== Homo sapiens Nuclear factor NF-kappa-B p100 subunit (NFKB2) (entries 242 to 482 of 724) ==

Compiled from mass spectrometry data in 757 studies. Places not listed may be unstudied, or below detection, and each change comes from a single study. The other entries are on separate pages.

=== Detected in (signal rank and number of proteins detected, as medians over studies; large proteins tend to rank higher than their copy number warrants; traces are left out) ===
- intermediate monocytes [rank 1900 of 4100 (1 study)]
- organotypic epidermis [rank 2500 of 6700 (1 study)]
- Huh7 cells (Homo sapiens with SARS coronavirus) [rank 2400 of 6500 (1 study)]
- HGEK-16 gingival keratinocytes (Homo sapiens with Aggregatibacter actinomycetemcomitans) [rank 1800 of 3300 (1 study)]
- A549-ACE2 cells [rank 2400 of 6000 (2 studies, 2100 to 2600)]
- SQ20B cells [rank 1700 of 3200 (1 study)]
- hepatocyte spheroids [rank 1900 of 3700 (1 study)]
- tear fluid [rank 1700 of 3200 (2 studies, 1400 to 2100)]
- KG-1a cells [rank 2400 of 6000 (1 study)]
- ERα-CALUX cells [rank 2100 of 4700 (1 study)]
- OCI-Ly1 cells [rank 2700 of 7900 (1 study)]
- NCI-H1650 cells [rank 1800 of 3300 (1 study)]
- Hs 766T cells [rank 1600 of 2700 (1 study)]
- SW480 cells [rank 2600 of 6900 (7 studies, 1800 to 4100)]
- monocyte-derived macrophages [rank 2400 of 5700 (7 studies, 850 to 4400)]
- limbal epithelial stem cells [rank 2000 of 4100 (1 study)]
- ARPE-19 cells [rank 2600 of 6600 (2 studies, 2400 to 2800)]
- retinal pigment epithelium [rank 2700 of 7100 (1 study)]
- endothelial cells [rank 2100 of 4300 (1 study)]
- umbilical vein endothelial cells [rank 2500 of 6200 (2 studies, 2100 to 2900)]
- CD34+ hematopoietic stem/progenitor cells [rank 2700 of 7000 (1 study)]
- bone marrow stromal stem cells [rank 1900 of 3700 (1 study)]
- LS180 cells [rank 3300 of 11000 (1 study)]
- ovarian tumor [rank 2700 of 7300 (3 studies, 1900 to 3200)]
- synovial membrane [rank 2700 of 7000 (1 study)]
- cancer-associated fibroblasts [rank 2600 of 6700 (2 studies, 2600 to 2700)]
- Caco-2 cells [rank 2500 of 6000 (4 studies, 1600 to 3200)]
- granulosa cells [rank 2300 of 5200 (2 studies, 1500 to 3100)]
- gastric cancer cell lines [rank 2800 of 7500 (1 study)]
- pancreatic cancer cells [rank 2600 of 6300 (3 studies, 930 to 3400)]
- A549 cells (Homo sapiens with Influenza A virus) [rank 2700 of 7100 (4 studies, 1600 to 3200)]
- SK-MEL-2 cells [rank 2600 of 6600 (1 study)]
- pancreatic stellate cells [rank 2100 of 4200 (1 study)]
- trophoblast stem cells [rank 2400 of 5200 (2 studies, 1900 to 2800)]
- fibroblasts (Homo sapiens with human cytomegalovirus) [rank 2700 of 6600 (1 study)]
- nasal epithelium ALI culture (Homo sapiens with Severe acute respiratory syndrome coronavirus 2) [rank 2200 of 4300 (1 study)]
- NB4 cells [rank 2500 of 6000 (1 study)]
- pancreatic stroma [rank 2400 of 5300 (1 study)]
- HFF-1 cells [rank 2300 of 4700 (4 studies, 1700 to 2900)]
- iPSC-derived astrocytes [rank 2700 of 6900 (2 studies, 2100 to 3400)]
- kidney tubules [rank 2300 of 5000 (1 study)]
- chronic lymphocytic leukemia cells [rank 2000 of 3800 (3 studies, 1100 to 2400)]
- HT-29 cells [rank 3000 of 8300 (4 studies, 2000 to 4600)]
- AMO-1 cells [rank 1700 of 2600 (1 study)]
- SGBS preadipocytes [rank 1700 of 2600 (1 study)]
- HFF-1 cells (Homo sapiens with Monkeypox virus) [rank 1800 of 3000 (1 study)]
- A549 cells (Homo sapiens with Influenza B virus) [rank 2400 of 5300 (1 study)]
- Burkitt lymphoma tumor [rank 2300 of 4900 (1 study)]
- SET-2 cells [rank 2600 of 5900 (1 study)]
- OVCAR-3 cells [rank 3100 of 8700 (2 studies, 1900 to 4300)]
- cholangiocytes [rank 2900 of 7500 (1 study)]
- HGEK-16 gingival keratinocytes (Homo sapiens with Aggregatibacter aphrophilus) [rank 1900 of 3300 (1 study)]
- HAP1 cells [rank 2800 of 7100 (9 studies, middle half 2200 to 3700)]
- MCF-7 cells [rank 2800 of 6700 (16 studies, middle half 2100 to 3300)]
- CaOV3 cells [rank 2400 of 5000 (1 study)]
- exocrine pancreas parenchyma [rank 2600 of 5900 (1 study)]
- K029A cells [rank 2700 of 6600 (1 study)]
- skin mast cells [rank 1800 of 2900 (1 study)]
- liver endothelial cells [rank 3100 of 8400 (1 study)]
- patient-derived tumoroids [rank 2800 of 6600 (1 study)]
- MIA PaCa-2 cells [rank 2600 of 6000 (6 studies, 1300 to 5300)]
- iPSC-derived microglia [rank 2800 of 6700 (2 studies, 2400 to 3200)]
- Kasumi-1 cells [rank 2400 of 5000 (2 studies, 1700 to 3100)]
- HUVEC [rank 3000 of 7500 (4 studies, 1600 to 3300)]
- blood outgrowth endothelial cells [rank 3100 of 8300 (1 study)]
- UPMM3 cells [rank 1900 of 3200 (1 study)]
- A431 cells [rank 3100 of 7900 (3 studies, 2100 to 5500)]
- SW48 cells [rank 2000 of 3400 (1 study)]
- BT-20 cells [rank 3100 of 8100 (1 study)]
- THP-1 cells [rank 2300 of 4400 (7 studies, 600 to 3500)]
- Calu-3 cells (Homo sapiens with Severe acute respiratory syndrome coronavirus 2) [rank 3000 of 7400 (3 studies, 2200 to 3400)]
- Huh7 cells (Homo sapiens with Severe acute respiratory syndrome coronavirus 2) [rank 2700 of 5900 (2 studies, 1000 to 4300)]
- nasal epithelium ALI culture [rank 2300 of 4300 (1 study)]
- NT2-D1 cells [rank 2400 of 4800 (1 study)]
- skin fibroblasts [rank 2300 of 4300 (4 studies, 1800 to 3000)]
- GAMG cells [rank 2900 of 7000 (2 studies, 2000 to 3800)]
- iPSC-derived retinal pigment epithelium [rank 3100 of 7600 (1 study)]
- ES-2 cells [rank 2400 of 4800 (1 study)]
- HEL92.1.7 cells [rank 2700 of 5800 (1 study)]
- lung tumor [rank 2700 of 5700 (4 studies, 1700 to 4100)]
- bone marrow plasma cells [rank 2700 of 5900 (1 study)]
- prostate tumor orthograft (Homo sapiens with Mus musculus) [rank 1800 of 2700 (1 study)]
- stem cell-derived cardiomyocyte aggregates [rank 2200 of 4000 (1 study)]
- pancreatic tumor epithelium [rank 2000 of 3200 (1 study)]
- BxPC-3 cells [rank 2100 of 3400 (2 studies)]
- exocrine pancreas [rank 2900 of 6700 (1 study)]
- urothelial cells (Homo sapiens with BK polyomavirus) [rank 3100 of 7500 (1 study)]
- SK-BR-3 cells [rank 2700 of 5700 (2 studies, 1700 to 3700)]
- NCI-H292 cells [rank 2800 of 6000 (1 study)]
- OV81.2 cells [rank 3100 of 7200 (1 study)]
- internal thoracic artery endothelial cells [rank 2000 of 3000 (1 study)]
- dermal fibroblasts [rank 2800 of 5700 (8 studies, middle half 2400 to 3000)]
- H4 cells [rank 2600 of 5100 (1 study)]
- KM12 cells [rank 2400 of 4300 (1 study)]
- renal proximal tubular epithelial cells [rank 3200 of 7500 (1 study)]
- pancreatic islets [rank 2800 of 5800 (2 studies, 1400 to 4200)]
- renal proximal tubular epithelial cells (Homo sapiens with BK polyomavirus) [rank 3200 of 7500 (1 study)]
- colon [rank 2500 of 4600 (4 studies, 1200 to 3000)]
- WPMY-1 cells [rank 2000 of 3100 (1 study)]
- SCC61 cells [rank 2100 of 3300 (1 study)]
- LS1034 cells [rank 3300 of 7900 (1 study)]
- urinary bladder [rank 2500 of 4600 (1 study)]
- SNU-387 cells [rank 2900 of 6300 (2 studies, 2700 to 3200)]
- lung [rank 2800 of 5800 (5 studies, 2100 to 3800)]
- adipose tissue mast cells [rank 2000 of 3000 (1 study)]
- DLD-1 cells [rank 2800 of 5600 (6 studies, 1300 to 3900)]
- Caco-2 cells (Homo sapiens with Severe acute respiratory syndrome coronavirus 2) [rank 2700 of 5200 (3 studies, 1600 to 3300)]
- skin organoid epidermis [rank 3100 of 7100 (1 study)]
- N/TERT keratinocytes [rank 2600 of 4700 (1 study)]
- tumor pericytes [rank 2800 of 5600 (1 study)]
- A375R cells [rank 2800 of 5600 (1 study)]
- enteroids [rank 3000 of 6300 (1 study)]
- pancreatic duct-like organoids [rank 2700 of 5200 (2 studies, 2600 to 2700)]
- colon cancer cells [rank 2900 of 6100 (1 study)]
- SH-SY5Y cells [rank 3400 of 8400 (9 studies, middle half 2600 to 4400)]
- KG-1 cells [rank 2900 of 6000 (1 study)]
- SK-N-BE(2) cells [rank 3300 of 7600 (1 study)]
- RS4;11 cells [rank 2900 of 5800 (1 study)]
- colon organoids [rank 3300 of 7500 (1 study)]
- neutrophils [rank 2400 of 3900 (2 studies, 1800 to 3000)]
- skeletal muscle myotubes [rank 2200 of 3300 (1 study)]
- KYSE-270 cells [rank 3500 of 8300 (1 study)]
- hESC-derived organoids [rank 3200 of 7200 (1 study)]
- urothelial cells [rank 3300 of 7500 (1 study)]
- iPSC-derived macrophages [rank 3300 of 7200 (2 studies, 2200 to 4300)]
- sperm [rank 3200 of 6800 (2 studies, 1800 to 4600)]
- MEL202 R625G-DEG cells [rank 3500 of 7900 (1 study)]
- microglia [rank 3300 of 7200 (1 study)]
- cervical squamous cell carcinoma cells [rank 3100 of 6300 (1 study)]
- K562 cells [rank 3400 of 7400 (10 studies, middle half 1300 to 4000)]
- SaOS-2 cells [rank 2900 of 5400 (2 studies, 2500 to 3200)]
- proximal tubular epithelial cells [rank 3100 of 6400 (1 study)]
- endothelial colony forming cells [rank 3600 of 8300 (1 study)]
- articular chondrocytes [rank 3400 of 7200 (1 study)]
- breast [rank 3200 of 6600 (2 studies, 1600 to 4800)]
- HGEK-16 gingival keratinocytes (Homo sapiens with Aggregatibacter aphrophilus with Aggregatibacter actinomycetemcomitans) [rank 2300 of 3300 (1 study)]
- HEK293T cells [rank 3400 of 7200 (16 studies, middle half 2600 to 4400)]
- prostate cancer cells [rank 3600 of 8400 (2 studies, 3400 to 3900)]
- thyroid gland [rank 2500 of 4000 (1 study)]
- pancreas [rank 3200 of 6300 (2 studies, 3100 to 3300)]
- intestinal organoid monolayers (Homo sapiens with microbial community) [rank 3200 of 6300 (1 study)]
- MFM223 and MDA-MB-231 cells [rank 3400 of 6900 (1 study)]
- fibroblasts (Homo sapiens with Human betaherpesvirus 5) [rank 3300 of 6900 (1 study)]
- dental pulp stem cells [rank 2700 of 4400 (1 study)]
- transplanted colon organoids [rank 2800 of 4700 (1 study)]
- SW480 and SW620 cells [rank 2400 of 3700 (1 study)]
- VCaP cells [rank 3400 of 7100 (1 study)]
- U1 cells (Homo sapiens with Human immunodeficiency virus 1) [rank 3300 of 6400 (1 study)]
- blood neutrophils [rank 2600 of 4000 (5 studies, 1500 to 2900)]
- ileum [rank 2400 of 3500 (1 study)]
- 293T cells [rank 3000 of 5400 (2 studies, 1600 to 4400)]
- Calu-3 cells [rank 3500 of 7400 (2 studies, 3500 to 3600)]
- RCC4 cells [rank 3300 of 6300 (1 study)]
- HCT-15 cells [rank 3100 of 5900 (2 studies, 3100 to 3200)]
- C-28/I2 cells [rank 2500 of 3800 (1 study)]
- U-87 MG cells [rank 3700 of 7900 (2 studies, 2000 to 5300)]
- ME-1 cells [rank 3200 of 5800 (1 study)]
- AC16 cells (Homo sapiens with Severe acute respiratory syndrome coronavirus 2) [rank 2800 of 4400 (1 study)]
- HepG2 cells [rank 3800 of 8000 (10 studies, middle half 3100 to 4200)]
- synovial fibroblasts [rank 3300 of 6000 (1 study)]
- embryoid bodies [rank 3600 of 7200 (1 study)]
- OCI-AML3 cells [rank 3300 of 6000 (1 study)]
- HCC1937 cells [rank 2700 of 4100 (1 study)]
- MEG-01 cells [rank 3700 of 7300 (2 studies, 3400 to 3900)]
- prostate cancer organoids [rank 3600 of 7100 (1 study)]
- skin [rank 3000 of 5000 (2 studies, 2900 to 3200)]
- SU.86.86 cells [rank 3900 of 7900 (1 study)]
- mammary epithelial and breast cancer cell lines [rank 2800 of 4300 (1 study)]
- colorectal tumor [rank 3900 of 8000 (2 studies, 3500 to 4300)]
- cardiac fibroblasts [rank 2700 of 3900 (1 study)]
- HMC3 cells [rank 3900 of 8200 (1 study)]
- GP2d cells [rank 3600 of 6700 (1 study)]
- cardiac endothelial cells [rank 4000 of 8400 (1 study)]
- jejunal enteroids [rank 3600 of 6700 (1 study)]
- BT-474 cells [rank 3400 of 5800 (4 studies, 2200 to 5200)]
- HL-60 cells [rank 3400 of 5700 (1 study)]
- aortic endothelial cells [rank 4100 of 8600 (1 study)]
- iPSC-derived astrocytes (Homo sapiens with JC polyomavirus) [rank 3900 of 7600 (1 study)]
- glioblastoma cells [rank 3800 of 7200 (3 studies, 3800 to 4000)]
- NB1 cells [rank 4100 of 8300 (2 studies, 3100 to 5100)]
- WM239A cells [rank 3800 of 7200 (1 study)]
- D283 Med cells [rank 4400 of 9600 (1 study)]
- LS174T cells [rank 3500 of 6000 (1 study)]
- HBEC3-KT cells [rank 3100 of 4600 (1 study)]
- BLM cells [rank 4000 of 7700 (1 study)]
- HFFF-TERT fibroblasts (Homo sapiens with human cytomegalovirus) [rank 3500 of 5800 (1 study)]
- SK-MEL-239 cells [rank 3100 of 4700 (1 study)]
- glioma stem cells [rank 4200 of 8500 (2 studies, 3700 to 4800)]
- colorectal adenoma [rank 3300 of 5200 (2 studies, 3100 to 3600)]
- COR-L24 cells [rank 4300 of 8500 (1 study)]
- liver [rank 3400 of 5400 (4 studies, 3100 to 3700)]
- MelJuSo cells [rank 3300 of 5000 (2 studies, 2200 to 4400)]
- U937 cells [rank 3900 of 6800 (2 studies, 3500 to 4300)]
- SK-MEL-147 cells [rank 4200 of 8000 (1 study)]
- UT-7 cells [rank 3600 of 5900 (1 study)]
- mobilized peripheral blood CD34+ cells [rank 4300 of 8300 (1 study)]
- SW620 cells [rank 4000 of 7300 (2 studies, 3700 to 4400)]
- choroid plexus organoids [rank 3800 of 6300 (1 study)]
- bronchoalveolar lavage fluid [rank 3200 of 4600 (1 study)]
- liver metastasis [rank 4000 of 7000 (1 study)]
- cardiac organoids [rank 3900 of 6600 (1 study)]
- LNCaP cells [rank 3800 of 6300 (5 studies, 1800 to 4700)]
- A549 cells (Homo sapiens with Human adenovirus C serotype 5) [rank 3600 of 5600 (1 study)]
- H441 cells [rank 4200 of 7700 (2 studies, 4100 to 4400)]
- OCI-AML5 cells [rank 3700 of 5900 (1 study)]
- NCI-H1975 cells [rank 4300 of 7900 (1 study)]
- EGI-1 cells [rank 3700 of 5800 (1 study)]
- brain endothelial cells [rank 4500 of 8500 (1 study)]
- SKM-1 cells [rank 3800 of 6000 (1 study)]
- kidney cortex [rank 3800 of 6200 (1 study)]
- OCI-AML2 cells [rank 3800 of 6100 (1 study)]
- MOLM-13 cells [rank 4300 of 7600 (2 studies, 3400 to 5100)]
- kidney tubulointerstitium [rank 4000 of 6800 (1 study)]
- Mono-Mac-6 cells [rank 3800 of 6000 (1 study)]
- embryonic stem cells [rank 4500 of 8100 (4 studies, 4100 to 5300)]
- HEK293 cells [rank 4200 of 7100 (21 studies, middle half 2800 to 4600)]
- lung endothelial cells [rank 4600 of 8500 (1 study)]
- brain microvascular endothelial cells [rank 3700 of 5300 (3 studies, 2600 to 4700)]
- stem cell-derived cerebral organoids [rank 3800 of 5600 (1 study)]
- MV4-11 cells [rank 4100 of 6700 (5 studies, 2200 to 4800)]
- Ewing sarcoma xenograft tumors (Homo sapiens with Mus musculus) [rank 3800 of 5600 (1 study)]
- 293T cells (Homo sapiens with Severe acute respiratory syndrome coronavirus 2) [rank 4400 of 7600 (1 study)]
- kidney endothelial cells [rank 4700 of 8500 (1 study)]
- EBC-1 cells [rank 4300 of 7100 (1 study)]
- Ewing sarcoma cells [rank 4300 of 7300 (1 study)]
- thoracic aorta [rank 4200 of 6800 (1 study)]
- induced pluripotent stem cells [rank 4600 of 7900 (8 studies, middle half 4500 to 4700)]
- MM6 cells [rank 4000 of 5900 (1 study)]
- AC16 cells [rank 4100 of 6500 (2 studies, 4000 to 4200)]
- iPSC-derived midbrain progenitor cells [rank 4200 of 6700 (1 study)]
- differentiated neural progenitor cells [rank 4000 of 5900 (1 study)]
- blastocyst [rank 3900 of 5800 (1 study)]
- SW1463 cells [rank 4800 of 8600 (1 study)]
- SIG-M5 cells [rank 4000 of 5800 (1 study)]
- jejunal enterocytes [rank 4100 of 6200 (1 study)]
- A673 cells [rank 4200 of 6300 (1 study)]
- colon goblet cells [rank 4400 of 6800 (1 study)]
- iPSC-derived cardiomyocytes [rank 4300 of 6500 (3 studies, 4100 to 6600)]
- induced hepatocytes [rank 4100 of 5900 (1 study)]
- iPSC-derived endothelial cells [rank 4400 of 6700 (1 study)]
- colorectal cancer organoids [rank 4500 of 6400 (1 study)]